## BCAL1849 (Exported protein), Burkholderia cenocepacia

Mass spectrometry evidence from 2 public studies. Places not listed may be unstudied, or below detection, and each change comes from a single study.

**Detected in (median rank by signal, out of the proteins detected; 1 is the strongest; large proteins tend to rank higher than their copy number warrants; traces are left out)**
• cultured cells  #860 of 2200 (2 studies, 770 to 940)

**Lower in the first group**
• Burkholderia cenocepacia K56-2 whole cells grown in LB | pglL deletion vs wild type | 2x (n=5)
• Burkholderia cenocepacia K56-2 whole cells grown in LB | OGC deletion vs wild type | 2.5x (n=5)
• Burkholderia cenocepacia K56-2 whole cells grown in LB | pglL and OGC double deletion vs wild type | 2.2x (n=5)